Prolylproline

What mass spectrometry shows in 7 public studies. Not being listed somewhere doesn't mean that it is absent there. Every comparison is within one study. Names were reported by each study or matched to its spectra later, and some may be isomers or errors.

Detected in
• skeletal muscle (Bos taurus); 1 study
• liver (Homo sapiens); 1 study
• feces (Homo sapiens); 1 study
• lung (Mus musculus); 1 study
• stomach contents (Mus musculus); 1 study
• proximal small intestine contents (Mus musculus); 1 study
• mid small intestine contents (Mus musculus); 1 study
• distal small intestine contents (Mus musculus); 1 study
• cecal contents (Mus musculus); 1 study
• colon contents (Mus musculus); 1 study
• rumen fluid (Ovis aries); 1 study
• hippocampus (Rattus norvegicus); 1 study

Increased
• luminal contents of the cecum of C57BL/6 mice; amoxicillin vs vehicle: 5.7× (n=6)
• luminal contents of the colon of C57BL/6 mice; amoxicillin vs vehicle: 3.1× (n=5)